# Mus musculus Hematopoietic progenitor cell antigen CD34 (Cd34)

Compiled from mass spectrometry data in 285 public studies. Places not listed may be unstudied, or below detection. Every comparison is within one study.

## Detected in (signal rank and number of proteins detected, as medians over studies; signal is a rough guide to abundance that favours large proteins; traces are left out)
- mast cells | no. 170 of 6600 (1 study)
- kidney glomerulus | no. 340 of 8800 (1 study)
- thoracic aorta | no. 360 of 7900 (1 study)
- back skin dermis | no. 340 of 1900 (1 study)
- gonadal white adipose tissue | no. 260 of 1000 (1 study)
- bEnd.3 cells | no. 610 of 5300 (2 studies, 400 to 810)
- paw skin | no. 720 of 6900 (2 studies, 680 to 760)
- small mesenteric artery | no. 290 of 1100 (1 study)
- Hoxb8 progenitor cells | no. 660 of 4800 (1 study)
- tenocytes | no. 850 of 6200 (1 study)
- superior mesenteric artery | no. 550 of 2400 (1 study)
- tendon | no. 630 of 3000 (2 studies)
- aorta | no. 740 of 4000 (4 studies, 370 to 1300)
- skin fibroblasts | no. 880 of 5400 (1 study)
- cerebral microvessels | no. 590 of 2300 (1 study)
- sciatic nerve | no. 930 of 5500 (6 studies, 620 to 1800)
- mesangial cells | no. 760 of 3500 (1 study)
- lung | no. 1000 of 5700 (19 studies, middle half 680 to 1600)
- hematopoietic progenitor cells | no. 1100 of 6600 (1 study)
- glomerular endothelial cells | no. 900 of 4000 (1 study)
- blood plasma | no. 510 of 1200 (2 studies, 360 to 660)
- epididymal white adipose tissue | no. 1100 of 6200 (3 studies, 920 to 1300)
- middle cerebral artery | no. 490 of 1100 (1 study)
- blood progenitor cells | no. 1400 of 8300 (1 study)
- peripheral nerve | no. 910 of 2900 (1 study)
- MPC3 cells | no. 860 of 2500 (1 study)
- intestine | no. 1600 of 7600 (3 studies, 1100 to 2400)
- left atrium | no. 1300 of 5500 (1 study)
- ear dermis | no. 810 of 2000 (1 study)
- right atrium | no. 1400 of 5500 (1 study)
- femur | no. 1500 of 6200 (1 study)
- dorsal root ganglion | no. 1700 of 7900 (3 studies, 1500 to 2800)
- NIH-3T3 cells | no. 1300 of 4900 (7 studies, 710 to 2700)
- brain endothelial cells | no. 1300 of 4300 (5 studies, 370 to 1400)
- glomerulus | no. 1300 of 4200 (5 studies, 180 to 3100)
- cardiac outflow tract | no. 1500 of 6200 (1 study)
- muscle-tendon junction | no. 1200 of 3400 (1 study)
- dentate gyrus | no. 1400 of 4700 (1 study)
- skin | no. 1000 of 2600 (4 studies, 750 to 1400)
- lung tumor | no. 1500 of 5500 (1 study)
- heart left ventricle | no. 1400 of 4200 (3 studies, 1300 to 2200)
- forearm bone | no. 1700 of 6400 (1 study)
- kidney medullary cells | no. 1400 of 4200 (1 study)
- fetal liver HSPCs | no. 1300 of 3800 (1 study)
- LSK hematopoietic stem and progenitor cells | no. 860 of 1500 (1 study)
- ovary | no. 1800 of 6900 (2 studies, 970 to 2700)
- soleus muscle | no. 1600 of 4800 (5 studies, 320 to 3200)
- flexor digitorum brevis muscle | no. 930 of 1700 (1 study)
- pelvis | no. 1800 of 6100 (1 study)
- cerebrospinal fluid | no. 1100 of 2200 (1 study)
- peritoneal mast cells | no. 1600 of 4700 (1 study)
- visceral adipose tissue | no. 1900 of 6300 (2 studies, 1100 to 2600)
- gonadal white adipocytes | no. 2000 of 7600 (1 study)
- subcutaneous white adipose tissue | no. 1800 of 6100 (3 studies, 900 to 2100)
- corpus callosum | no. 1600 of 4500 (1 study)
- glomeruli | no. 2300 of 9700 (1 study)
- Hoxb8-derived neutrophils | no. 1500 of 3900 (1 study)
- AML cells | no. 1800 of 5600 (1 study)
- aortic arch | no. 990 of 1700 (1 study)
- right ventricle | no. 1700 of 5000 (2 studies, 1500 to 1900)
- muscle stem cells | no. 1900 of 5900 (2 studies, 850 to 3000)
- cortex | no. 1600 of 4200 (3 studies, 770 to 2500)
- Hoxb8-FL cells | no. 1300 of 2600 (1 study)
- mIMCD3 cells | no. 1900 of 5400 (1 study)
- motor cortex | no. 1100 of 2100 (1 study)
- heart | no. 1700 of 4300 (24 studies, middle half 1400 to 1900)
- gonadal adipose tissue | no. 2100 of 6400 (1 study)
- subcutaneous adipose tissue | no. 2100 of 6200 (2 studies, 1100 to 3000)
- stomach | no. 2300 of 7700 (3 studies, 1100 to 3800)
- cecal submucosal edema | no. 1200 of 2100 (1 study)
- testis | no. 2100 of 6600 (6 studies, 1600 to 3100)
- brown adipose tissue | no. 2100 of 6000 (5 studies, 1200 to 3200)
- TtT/GF cells | no. 1200 of 2000 (1 study)
- skeletal muscle | no. 1700 of 3800 (9 studies, middle half 950 to 1800)
- cerebral cortex | no. 2200 of 6300 (11 studies, middle half 1700 to 2900)
- back skin | no. 1600 of 3600 (1 study)
- lung neutrophils | no. 1700 of 3800 (1 study)
- lung fibroblasts | no. 2400 of 7100 (1 study)
- left ventricle | no. 2000 of 4900 (3 studies, 1700 to 2400)
- microglia | no. 2300 of 6300 (7 studies, 1000 to 3700)
- mammary xenograft tumor (Homo sapiens with Mus musculus) | no. 2600 of 8100 (1 study)
- prefrontal cortex | no. 2300 of 6300 (2 studies, 1800 to 2900)
- colon | no. 2600 of 7500 (5 studies, 1500 to 3000)
- adipose tissue | no. 2400 of 6500 (1 study)
- liver-recruited macrophages | no. 2100 of 4600 (1 study)
- gastrocnemius muscle | no. 2000 of 4100 (3 studies, 1900 to 2600)
- circle of Willis | no. 1900 of 4000 (1 study)
- CT26 cells | no. 1400 of 2100 (1 study)
- cardiomyocytes | no. 2300 of 5800 (2 studies, 1500 to 3200)
- pancreatic islets | no. 2400 of 5700 (2 studies, 2100 to 2600)
- rectus femoris muscle | no. 1600 of 2700 (1 study)
- prostate | no. 1800 of 3100 (2 studies, 1600 to 1900)
- kidney | no. 2600 of 6600 (10 studies, middle half 2000 to 4100)
- jejunum | no. 2800 of 7600 (2 studies, 2100 to 3600)
- muscle | no. 1900 of 3500 (1 study)
- alveolar type 2 cells | no. 2100 of 3700 (1 study)
- embryonic fibroblasts | no. 2800 of 6900 (7 studies, 920 to 4800)
- hematopoietic stem cells | no. 2400 of 5100 (2 studies, 1000 to 3900)
- quadriceps muscle | no. 2400 of 4700 (2 studies, 2100 to 2600)
- cortical GFP-negative cells | no. 2400 of 4700 (1 study)
- diaphragm | no. 2800 of 6100 (1 study)
- spleen | no. 3400 of 8600 (3 studies, 1700 to 3900)
- pancreas | no. 3200 of 7400 (2 studies, 2800 to 3500)
- calvaria | no. 2500 of 4600 (1 study)
- round spermatids | no. 2700 of 5200 (1 study)
- brain | no. 2900 of 5800 (23 studies, middle half 2100 to 3800)
- liver sinusoidal endothelial cells | no. 3100 of 6500 (1 study)
- small intestine | no. 3200 of 6900 (1 study)
- cecum | no. 2500 of 4200 (1 study)
- thalamus | no. 3700 of 8800 (1 study)
- distal colon | no. 3000 of 6000 (1 study)
- striatum | no. 3500 of 7800 (3 studies, 3100 to 5700)
- C2C12 myotubes | no. 3000 of 5400 (2 studies, 1800 to 4100)
- forepaw | no. 2400 of 3500 (1 study)
- preMegE bone marrow progenitors | no. 2700 of 4200 (1 study)
- hippocampus | no. 3100 of 5300 (14 studies, middle half 2700 to 3400)
- thymus | no. 3800 of 7900 (2 studies, 3600 to 4000)
- proximal colon | no. 3300 of 5900 (1 study)
- ileum | no. 3400 of 6100 (1 study)
- fibroblasts | no. 4000 of 7900 (1 study)
- somites | no. 3900 of 7500 (1 study)
- pancreatic epithelial cells | no. 3400 of 5400 (1 study)
- cerebellum | no. 3800 of 6000 (1 study)
- kidney tubules | no. 4000 of 6600 (1 study)
- embryo head | no. 4300 of 7400 (1 study)
- anterior presomitic mesoderm | no. 4400 of 7500 (1 study)
- liver | no. 4400 of 7400 (8 studies, middle half 3400 to 5600)
- head | no. 4000 of 5800 (1 study)
- posterior presomitic mesoderm | no. 4700 of 7400 (1 study)
- bone marrow-derived macrophages | no. 4600 of 7100 (2 studies, 3900 to 5400)
- large intestine | no. 4800 of 7300 (1 study)
- spermatogonia | no. 4900 of 7300 (1 study)
- spinal cord macrophages | no. 5500 of 8400 (1 study)

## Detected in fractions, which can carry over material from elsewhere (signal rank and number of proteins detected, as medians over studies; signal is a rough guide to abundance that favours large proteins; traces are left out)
- small intestinal epithelial cells, membranes | no. 53 of 6400 (1 study)
- brain endothelial cells, extracellular vesicles | no. 140 of 4900 (1 study)
- K7M2 cells, extracellular vesicles | no. 120 of 700 (1 study)
- lung, extracellular vesicles | no. 250 of 2600 (1 study)
- brain microvessels, microvascular fragments | no. 560 of 9100 (1 study)
- small intestinal epithelial cells, cytosol | no. 420 of 4900 (1 study)
- embryonic fibroblasts, cell surface | no. 170 of 570 (1 study)
- adipocytes, extracellular vesicles | no. 300 of 1800 (1 study)
- dermal microvascular endothelial cells, extracellular vesicles | no. 440 of 3300 (1 study)
- brain endothelial cells, culture medium | no. 370 of 2000 (1 study)
- lung, soluble fraction | no. 380 of 1900 (1 study)
- hepatic stellate cells, membranes | no. 590 of 3900 (1 study)
- lung, insoluble fraction | no. 470 of 2000 (1 study)
- brain, extracellular vesicles | no. 730 of 3700 (1 study)
- lung, nuclear extract | no. 1300 of 7400 (1 study)
- bone marrow, membranes | no. 1400 of 8500 (1 study)
- brain, synaptoneurosomes | no. 1100 of 4300 (1 study)
- gonadal white adipocytes, culture medium | no. 1800 of 6900 (1 study)
- bone marrow, cytoplasm | no. 2400 of 8000 (1 study)

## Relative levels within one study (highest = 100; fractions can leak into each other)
- left atrium 100, right atrium 96, right ventricle 47, left ventricle 43
- lung 100
- tendon 100, muscle-tendon junction 36, skeletal muscle 23
- cerebral cortex 100, hippocampus 42
- brain 100, kidney 74, liver 38
- lung 100, subcutaneous white adipose tissue 98, gonadal adipose tissue 85, heart 76, down to kidney 23
- sciatic nerve 100, paw skin 85, dorsal root ganglion 40, dorsal spinal cord 12
- fractions of neural stem cells: whole 100, nucleus 75, cytosol 35

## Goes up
- brain of C57BL/6J mice | 4 weeks vs 1 week of age | 3.7-fold (n=9)
- interscapular brown adipose tissue of mice | high-fat diet vs normal chow diet | 1.4-fold (n=4)
- C2C12 mouse myoblast cell lysates | Igf2 GGCT motif deletion vs wild type | 8.9-fold
- C2C12 mouse myotubes | T-cadherin siRNA vs control siRNA | 1.7-fold (n=4)
- mouse embryonic fibroblasts and early iPSC colonies during reprogramming with Yamanaka factors | CYLD-deficient vs wild-type, day 3 of reprogramming | 1.7-fold (n=3)
- mouse embryonic fibroblasts and early iPSC colonies during reprogramming with Yamanaka factors | CYLD-deficient vs wild-type, day 4 of reprogramming | 2.3-fold (n=3)
- heart tissue of mice | heterozygous Chchd10 mutant knock-in vs wild type | 1.5-fold (n=4)
- hearts of mice | AAV wild-type Rbm20 vs PBS, in wild-type mice | 1.4-fold (n=4)
- Lin-negative leukemia stem cells sorted from spleens of leukemic mice | Slc6a6 (TauT) knockout vs wild type | 1.6-fold (n=5)
- cytoplasmic fraction of livers from 3-month-old C57BL/6 mice | hepatocyte-specific Atg7 knockout vs control | 5.5-fold
- cytoplasmic fraction of livers from 3-month-old C57BL/6 mice | hepatocyte Atg7 knockout with p62 S351A vs control | 12-fold
- pancreatic islets of female mice | beta-cell Vps41 knockout vs floxed control | 2-fold (n=3)
- right ventricle of mice | Pkp2 conditional knockout vs control | 1.5-fold (n=5)
- back skin of adult mice | zileuton vs vehicle gel, both with imiquimod | 1.5-fold (n=6)

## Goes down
- secreted proteins in concentrated culture supernatant of mouse 9091 pancreatic cancer cells | trametinib plus nintedanib (3 days) vs untreated | 2.2-fold (n=3)
- cecum of adult female C57BL/6J mice | germ-free vs conventional microbiota | 12-fold (n=7)
- immortalized mouse embryonic fibroblasts | Clpp knockout vs control, both with non-targeting siRNA | quantified only in control (n=3)
- immortalized mouse embryonic fibroblasts | Clpp knockout plus Lonp1 knockdown vs control | quantified only in control (n=3)
- mouse embryonic fibroblasts | CLPP siRNA vs control, both treated with 1.5 mM IMT for 48 h | 1.6-fold (n=4)
- neutrophils differentiated from mouse Hoxb8 cells for 4 days vs mouse Hoxb8 cell-derived progenitors, before differentiation | day 4 neutrophils vs day 0 progenitors, control cells | 2.3-fold (n=3)
- intestinal epithelial cells isolated from the colon of mice | wild-type Citrobacter rodentium infection vs uninfected | 1.7-fold (n=2)
- mouse kidney medullary (KM) cells | ethanol vs untreated, in wild-type cells | 2.4-fold (n=3)
- lung of adult C57BL/6J mice | bleomycin (21 days) vs PBS, in wild type | 1.3-fold (n=3)
- mouse NIH-3T3 fibroblasts | valinomycin vs vehicle | 1.6-fold (n=3)
- mouse NIH/3T3 fibroblasts | cycloheximide vs control | 2.4-fold (n=4)
- primary hepatocytes isolated from liver of adult male C57BL/6NTac mice and 2D-cultured vs liver of adult male C57BL/6NTac mice | 24 h 2D culture of primary hepatocytes vs whole liver | quantified only in Liver (n=8)
- back skin of adult mice | imiquimod with vehicle gel vs vehicle gel only | 2.4-fold (n=6)
- sorted male germ cells from mouse testis | early diplotene vs late pachytene spermatocytes | 1.9-fold (n=3)
- white adipose tissue of mice | 5% protein vs 20% protein diet, both high-carbohydrate, wild type | 1.7-fold (n=4)

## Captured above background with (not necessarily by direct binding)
- streptavidin pull-downs of V5-FZD4-BioID from mouse bEnd.3 brain endothelial cells vs streptavidin pull-downs of GFP-BioID from mouse bEnd.3 brain endothelial cells | FZD4-BioID pull-down vs GFP-BioID pull-down | 14-fold (n=2)
- primary hippocampal neurons from wild-type neonatal mice cultured to DIV12, biotinylated by antibody-guided proximity labeling | anti-IgLON5 antibody-induced IgLON5 cluster proximity labeling vs control IgG labeling | quantified only in anti-IgLON5 (n=4)

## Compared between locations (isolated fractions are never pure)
- Mus musculus | brain capillary fraction vs whole brain lysate | 13-fold higher (n=4)
- Mus musculus | isolated brain endothelial cells vs full brain tissue | 3.3-fold higher (n=4)
- Mus musculus | GFP-positive interneurons vs GFP-negative cells, both sham | quantified only in GFP- sham (n=6)
- Mus musculus | dorsal spinal cord vs dorsal root ganglia | 3.3-fold lower (n=6)
- Mus musculus | hippocampus vs cerebral cortex | 3.4-fold lower (n=16)
- Mus musculus | kidney vs brain | 1.4-fold lower (n=2)
- Mus musculus nuclear extract | kidney vs liver, ZT4 | quantified only in Kidney ZT4 (n=3)
- Mus musculus nuclear extract | kidney vs liver, ZT7 | quantified only in Kidney ZT7 (n=3)
- heart tissue of mice | left atrium vs left ventricle | 2.3-fold higher (n=3)
- Mus musculus | liver vs brain | 2.7-fold lower (n=2)
- Mus musculus | lung vs kidney | quantified only in lung (n=3)
- Mus musculus nuclear extract | lung vs liver, ZT7 | quantified only in Lung ZT7 (n=3)
- Mus musculus | sorted mast cells vs total peritoneal exudate cells | 9.2-fold higher (n=6)
- heart tissue of mice | right atrium vs right ventricle | 2-fold higher (n=3)
- soleus muscle of mice, dissected into parts | tendon vs central muscle | 4.3-fold higher (n=4)
- soleus muscle of mice, dissected into parts | tendon vs muscle-tendon junction | 2.6-fold higher (n=4)

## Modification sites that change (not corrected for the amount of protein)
- S343 phosphorylation (Q64314): quiescent primary lung fibroblasts from mice, grown to confluence in culture | 32 °C vs 37 °C, both in 350 mOsm/l medium | 2.3-fold higher (n=2)